== Protein changes in mouse gastruloid aggregates at 48 h compared with starting ES cells [1-369 of 1109] ==

Mouse ES cells maintained in serum and LIF were aggregated in N2B27 medium without LIF; at 48 h the aggregates have not yet received the CHIR99021 pulse that activates Wnt signalling. This comparison therefore captures the first phase of differentiation, when cells leave the naive pluripotent state.

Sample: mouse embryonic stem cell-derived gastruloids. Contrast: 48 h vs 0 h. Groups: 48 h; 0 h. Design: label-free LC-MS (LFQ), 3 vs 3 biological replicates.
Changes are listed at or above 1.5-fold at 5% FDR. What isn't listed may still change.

Of 4902 proteins tested, 508 were higher and 601 lower in “48 h” than in “0 h”.

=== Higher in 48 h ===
Gstp2 | 13-fold, 3/3 agree
Dnmt3b | 11-fold, 3/3 agree
Irgm1 | 7.1-fold, 3/3 agree
Bcar1 | 6.9-fold, 3/3 agree
Cbr3 | 5.6-fold, 3/3 agree
Fads2 | 5.2-fold, 3/3 agree
Pomp | 5.1-fold, 3/3 agree
Plcg2 | 4.6-fold, 3/3 agree
Myo10 | 4.6-fold, 3/3 agree
Dnmt3a | 4.5-fold, 3/3 agree
Emb | 4.3-fold, 3/3 agree
Gpx1 | 4.2-fold, 3/3 agree
Setx | 4.2-fold, 3/3 agree
Gja1 | 4-fold, 3/3 agree
Crabp2 | 4-fold, 3/3 agree
Zfp36l2 | 3.8-fold, 3/3 agree
Selenoh | 3.8-fold, 3/3 agree
Mest | 3.8-fold, 3/3 agree
Ptbp2 | 3.7-fold, 3/3 agree
Cul7 | 3.7-fold, 3/3 agree
Marcks | 3.7-fold, 3/3 agree
Fth1 | 3.6-fold, 3/3 agree
Nqo1 | 3.6-fold, 3/3 agree
Ptgr1 | 3.5-fold, 3/3 agree
Lrp2 | 3.5-fold, 3/3 agree
Maged1 | 3.5-fold, 3/3 agree
Selenot | 3.4-fold, 3/3 agree
Mapre2 | 3.3-fold, 3/3 agree
Tle4/Tle1 | 3.3-fold, 3/3 agree
Hmgcs1 | 3.3-fold, 3/3 agree
Pclaf | 3.2-fold, 3/3 agree
Crmp1 | 3.2-fold, 3/3 agree
Eif1/Eif1b | 3.2-fold, 3/3 agree
Peg3 | 3.2-fold, 3/3 agree
Usf1 | 3.1-fold, 3/3 agree
Nudt19 | 3.1-fold, 3/3 agree
Gclm | 3.1-fold, 3/3 agree
Txnrd1 | 3.1-fold, 3/3 agree
Rlim | 3-fold, 3/3 agree
Pak1 | 3-fold, 3/3 agree
Sqle | 3-fold, 3/3 agree
Dut | 3-fold, 3/3 agree
Prcp | 2.9-fold, 3/3 agree
Cemip2 | 2.9-fold, 3/3 agree
Qser1 | 2.9-fold, 3/3 agree
Slc2a1 | 2.8-fold, 3/3 agree
Psme2 | 2.8-fold, 3/3 agree
Znrd2 | 2.8-fold, 3/3 agree
Acsl4 | 2.8-fold, 3/3 agree
Slc7a7 | 2.8-fold, 3/3 agree
Sh3bgrl | 2.8-fold, 3/3 agree
Dohh | 2.8-fold, 3/3 agree
Cript | 2.7-fold, 3/3 agree
Ube2c | 2.7-fold, 3/3 agree
Ube2s | 2.7-fold, 3/3 agree
Tcf25 | 2.7-fold, 3/3 agree
Gstp1 | 2.7-fold, 3/3 agree
Hmox1 | 2.7-fold, 3/3 agree
Bend3 | 2.7-fold, 3/3 agree
Timm17a | 2.7-fold, 3/3 agree
Cyb5a | 2.6-fold, 3/3 agree
Six4 | 2.6-fold, 3/3 agree
Tfap4 | 2.6-fold, 3/3 agree
Rbm3 | 2.6-fold, 3/3 agree
Pxdn | 2.6-fold, 3/3 agree
Rbpms2 | 2.6-fold, 3/3 agree
Slc7a3 | 2.6-fold, 3/3 agree
Gpc4 | 2.6-fold, 3/3 agree
Cyp51a1 | 2.6-fold, 3/3 agree
Mea1 | 2.5-fold, 3/3 agree
Trio | 2.5-fold, 3/3 agree
G3bp2 | 2.5-fold, 3/3 agree
Ssbp3 | 2.5-fold, 3/3 agree
Pls3 | 2.5-fold, 3/3 agree
Enpp3 | 2.5-fold, 3/3 agree
Hras | 2.4-fold, 2/2 agree
Nosip | 2.4-fold, 3/3 agree
Otud5 | 2.4-fold, 3/3 agree
Cat | 2.4-fold, 3/3 agree
Rhox5 | 2.4-fold, 3/3 agree
Aagab | 2.4-fold, 3/3 agree
Fdft1 | 2.4-fold, 3/3 agree
Ca2 | 2.4-fold, 3/3 agree
Hmgn5 | 2.4-fold, 3/3 agree
Eef1akmt1 | 2.3-fold, 3/3 agree
Fasn | 2.3-fold, 3/3 agree
Znhit3 | 2.3-fold, 3/3 agree
G6pdx | 2.3-fold, 3/3 agree
Slc39a10 | 2.3-fold, 3/3 agree
Dsp | 2.3-fold, 2/2 agree
Fhl3 | 2.3-fold, 3/3 agree
Mafg | 2.3-fold, 3/3 agree

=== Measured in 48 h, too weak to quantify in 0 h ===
Psmb10 | 3/3 replicates
Sall2 | 3/3 replicates
Gbp2 | 3/3 replicates
Abhd4 | 3/3 replicates
Igtp | 3/3 replicates
Vrtn | 3/3 replicates
Pdzd4 | 3/3 replicates
Lhpp | 3/3 replicates
Polr2l | 3/3 replicates
Cgnl1 | 3/3 replicates
Sdc4 | 3/3 replicates
Parp9 | 3/3 replicates
Odc1 | 3/3 replicates
Zic2 | 3/3 replicates
Plekha1 | 3/3 replicates
Tmem126a | 3/3 replicates
Fzd7 | 3/3 replicates
Ebp | 3/3 replicates
Erap1 | 3/3 replicates
Gdap1l1 | 3/3 replicates
Itm2a | 3/3 replicates
Tmem256 | 3/3 replicates
Gbp3 | 3/3 replicates
Psmb8 | 3/3 replicates
Paip2b | 3/3 replicates
Pim2 | 3/3 replicates
Nav2 | 3/3 replicates
Dtx3l | 3/3 replicates
Gpx2 | 3/3 replicates
Sort1 | 3/3 replicates
Cthrc1 | 3/3 replicates
Rps6ka6 | 3/3 replicates
Dipk2a | 3/3 replicates
Timm21 | 3/3 replicates
Ca4 | 3/3 replicates
Pcdh1 | 3/3 replicates
Tmem254 | 3/3 replicates
Akt1s1 | 3/3 replicates
Slc25a10 | 3/3 replicates
Grhl2 | 3/3 replicates
Pou3f1 | 3/3 replicates
Nmnat1 | 3/3 replicates
Hmgcr | 3/3 replicates
L1Md-Tf29 | 3/3 replicates
Fbp1 | 3/3 replicates
Aplp2 | 3/3 replicates
Sh3kbp1 | 3/3 replicates
Ptpn13 | 3/3 replicates
Ifi35 | 3/3 replicates
Dapk1 | 3/3 replicates
Taf12 | 3/3 replicates
Map3k20 | 3/3 replicates
Cmip | 3/3 replicates
Map7d3 | 3/3 replicates
Pdzd11 | 3/3 replicates
Suv39h1 | 3/3 replicates
Med10 | 3/3 replicates
Nmi | 3/3 replicates
Ccdc85c | 3/3 replicates
Uck1 | 3/3 replicates
Timm10b | 3/3 replicates
Dlg3 | 3/3 replicates
Higd1a | 3/3 replicates
Gprc5c | 3/3 replicates
Bach1 | 3/3 replicates
Pi4k2b | 3/3 replicates
Setd7 | 3/3 replicates
Stx5 | 3/3 replicates
Bcl10 | 3/3 replicates
Dpy19l1 | 3/3 replicates
Rc3h1 | 3/3 replicates
Rragd | 3/3 replicates
Med11 | 3/3 replicates
Acsl5 | 3/3 replicates
Foxd3/Foxq1/Foxd4/… | 3/3 replicates
Alkbh7 | 3/3 replicates
Zfand5 | 3/3 replicates
Rcbtb2 | 3/3 replicates
Spata13 | 3/3 replicates
Twnk | 3/3 replicates
Med6 | 3/3 replicates
Pole4 | 3/3 replicates
Gpx3/Gpx5 | 3/3 replicates
Klhdc3 | 3/3 replicates
Pdzk1 | 3/3 replicates
Fbxo38 | 3/3 replicates
Fbxo5 | 3/3 replicates
Dgkz | 3/3 replicates
Slc26a2 | 3/3 replicates
Slc43a2 | 3/3 replicates
Cnot6 | 3/3 replicates
Topors | 3/3 replicates

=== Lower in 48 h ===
Esrrb | 210-fold, 3/3 agree
Myo18a | 29-fold, 3/3 agree
Ly75 | 29-fold, 2/2 agree
Ahnak | 22-fold, 3/3 agree
Tgm2 | 18-fold, 2/2 agree
H1-0 | 15-fold, 2/2 agree
Nid1 | 12-fold, 2/2 agree
Baz1a | 12-fold, 3/3 agree
Gcna | 10-fold, 3/3 agree
Bcam | 10-fold, 2/2 agree
Hspg2 | 9.8-fold, 3/3 agree
Lmna | 9.7-fold, 3/3 agree
Cobl | 8.3-fold, 3/3 agree
Slc2a3 | 8.3-fold, 3/3 agree
Plod1 | 5.9-fold, 3/3 agree
Fn1 | 5.9-fold, 2/2 agree
Hscb | 5.8-fold, 2/2 agree
Fabp3 | 5.6-fold, 3/3 agree
Setd6 | 5.3-fold, 3/3 agree
Myof | 5.2-fold, 3/3 agree
Npl | 4.9-fold, 3/3 agree
Txnip | 4.8-fold, 3/3 agree
Macroh2a2 | 4.7-fold, 3/3 agree
Itpk1 | 4.4-fold, 3/3 agree
Ddah1 | 4.4-fold, 2/2 agree
Serpinh1 | 4.3-fold, 3/3 agree
Fblim1 | 4.3-fold, 3/3 agree
Macroh2a1 | 4.3-fold, 3/3 agree
Tet1 | 4.3-fold, 3/3 agree
Capn5 | 4.3-fold, 2/2 agree
Amdhd2 | 4.2-fold, 3/3 agree
Icam1 | 4-fold, 2/2 agree
Acsf2 | 3.9-fold, 3/3 agree
P4ha2 | 3.8-fold, 2/2 agree
Llgl2 | 3.8-fold, 3/3 agree
Hmces | 3.8-fold, 3/3 agree
Sorl1 | 3.8-fold, 3/3 agree
Scml2 | 3.7-fold, 3/3 agree
Pck2 | 3.7-fold, 3/3 agree
Cldn4 | 3.7-fold, 2/2 agree
Rpl37 | 3.7-fold, 2/2 agree
Ddah2 | 3.6-fold, 3/3 agree
Gsn | 3.6-fold, 3/3 agree
Uap1l1 | 3.5-fold, 3/3 agree
Iqgap2 | 3.5-fold, 3/3 agree
Prxl2a | 3.4-fold, 3/3 agree
Srrm1 | 3.4-fold, 3/3 agree
Esyt1 | 3.4-fold, 3/3 agree
Cd9 | 3.4-fold, 3/3 agree
Asns | 3.4-fold, 3/3 agree
Apoe | 3.4-fold, 3/3 agree
Parvb | 3.3-fold, 3/3 agree
Tead1 | 3.3-fold, 2/2 agree
Clybl | 3.3-fold, 3/3 agree
P4ha1 | 3.2-fold, 3/3 agree
Pgm1 | 3.1-fold, 3/3 agree
Aldh5a1 | 3.1-fold, 3/3 agree
Znf516 | 3.1-fold, 3/3 agree
Cpt1a | 3-fold, 3/3 agree
Tst | 3-fold, 3/3 agree
Map7 | 3-fold, 3/3 agree
Hmgn2 | 3-fold, 3/3 agree
Rsrc2 | 3-fold, 3/3 agree
Ckb | 3-fold, 3/3 agree
Ckmt1 | 2.9-fold, 3/3 agree
Idh2 | 2.9-fold, 3/3 agree
H1-2 | 2.8-fold, 3/3 agree
Peg10 | 2.8-fold, 3/3 agree
Dhtkd1 | 2.8-fold, 3/3 agree
Arl6ip5 | 2.8-fold, 3/3 agree
Lamc1 | 2.8-fold, 3/3 agree
Ephx2 | 2.8-fold, 3/3 agree
Aldh1b1 | 2.8-fold, 3/3 agree
S100a11 | 2.8-fold, 3/3 agree
H1-4 | 2.8-fold, 3/3 agree
Ak4 | 2.8-fold, 3/3 agree
Fbxo15 | 2.7-fold, 3/3 agree
Rpl32 | 2.7-fold, 3/3 agree
Mtf2 | 2.7-fold, 3/3 agree
Epha4 | 2.7-fold, 3/3 agree
Fcsk | 2.7-fold, 3/3 agree
Pecam1 | 2.7-fold, 3/3 agree
Cltb | 2.7-fold, 3/3 agree
H1f10 | 2.7-fold, 3/3 agree
Asrgl1 | 2.7-fold, 3/3 agree
Prkar2a | 2.6-fold, 3/3 agree
Yes1 | 2.6-fold, 3/3 agree
Stag1 | 2.6-fold, 3/3 agree
Brwd1 | 2.6-fold, 2/2 agree
Flnb | 2.6-fold, 3/3 agree
Hp1bp3 | 2.6-fold, 3/3 agree
Renbp | 2.6-fold, 3/3 agree

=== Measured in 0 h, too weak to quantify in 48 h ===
Lama1 | 3/3 replicates
Kit | 3/3 replicates
Chd2 | 3/3 replicates
Zfp292 | 3/3 replicates
Trip11 | 3/3 replicates
Tfcp2l1 | 3/3 replicates
Limk2 | 3/3 replicates
Tcl1a | 3/3 replicates
Serpinb1a | 3/3 replicates
Slc7a1 | 3/3 replicates
Slc44a1 | 3/3 replicates
Sh3bp1 | 3/3 replicates
Kank2 | 3/3 replicates
Calb2 | 3/3 replicates
Ncam1 | 3/3 replicates
Cripto | 3/3 replicates
Dazl | 3/3 replicates
Tex14 | 3/3 replicates
Xrn1 | 3/3 replicates
Ptpdc1 | 3/3 replicates
Aurkc | 3/3 replicates
Src | 3/3 replicates
Med19 | 3/3 replicates
Fxyd6 | 3/3 replicates
Rfx2 | 3/3 replicates
Pdlim4 | 3/3 replicates
Hck | 3/3 replicates
Aldh1l1 | 3/3 replicates
Tbx3 | 3/3 replicates
Klf5 | 3/3 replicates
Ifrd2 | 3/3 replicates
Pros1 | 3/3 replicates
Atg7 | 3/3 replicates
Stag3 | 3/3 replicates
Agl | 3/3 replicates
Rad51c | 3/3 replicates
Vwa8 | 3/3 replicates
Ppp1r1a | 3/3 replicates
Cmtm7 | 3/3 replicates
Tfeb | 3/3 replicates
Pikfyve | 3/3 replicates
Niban1 | 3/3 replicates
Smug1 | 3/3 replicates
Urah | 3/3 replicates
Khdc3 | 3/3 replicates
Prkaa2 | 3/3 replicates
Ubxn6 | 3/3 replicates
Sigirr | 3/3 replicates
Fbxo6 | 3/3 replicates
Pcif1 | 3/3 replicates
Manba | 3/3 replicates
Agrn | 3/3 replicates
rp9 | 3/3 replicates
Sox15 | 3/3 replicates
Thnsl2 | 3/3 replicates
Acbd5 | 3/3 replicates
Plekhg5 | 3/3 replicates
Pimreg | 3/3 replicates
Dnajc6 | 3/3 replicates
Ufsp2 | 3/3 replicates
Pctp | 3/3 replicates
Scrn1 | 3/3 replicates
Pvr | 3/3 replicates
Mroh1 | 3/3 replicates
Selenbp2/Selenbp1 | 3/3 replicates
Slc44a2 | 3/3 replicates
Nfkb1 | 3/3 replicates
Gm14305 | 3/3 replicates
Nkap | 3/3 replicates
Krt19 | 3/3 replicates
Fars2 | 3/3 replicates
Padi2 | 3/3 replicates
Arhgap8 | 3/3 replicates
Snupn | 3/3 replicates
Stat2 | 3/3 replicates
Arl14ep | 3/3 replicates
Pter | 3/3 replicates
Dhrs7 | 3/3 replicates
Ankrd46 | 3/3 replicates
Mycbp2 | 3/3 replicates
Ciao2a | 3/3 replicates
Mtss1 | 3/3 replicates
Cdyl2 | 3/3 replicates
Agpat1 | 3/3 replicates
Adnp2 | 3/3 replicates
Mrps14 | 3/3 replicates
Ggact | 3/3 replicates
Cyth3 | 3/3 replicates
Znf143 | 3/3 replicates
Bicral | 3/3 replicates
Bdh2 | 3/3 replicates
Csnk1e | 3/3 replicates
Ralgapb | 3/3 replicates

Naive pluripotency markers Esrrb, Tfcp2l1 and Kit fall sharply or become undetectable, while Dnmt3a and Dnmt3b rise, as expected when ES cells move towards an epiblast-like state. A group of interferon-associated proteins (Irgm1, Igtp, Gbp2, Psmb10, Parp9) rises or appears at 48 h. Because the starting cells were grown in serum on gelatin, losses of basement-membrane and matrix proteins such as Nid1, Hspg2, Lama1 and fibronectin may partly reflect the change of culture rather than differentiation alone.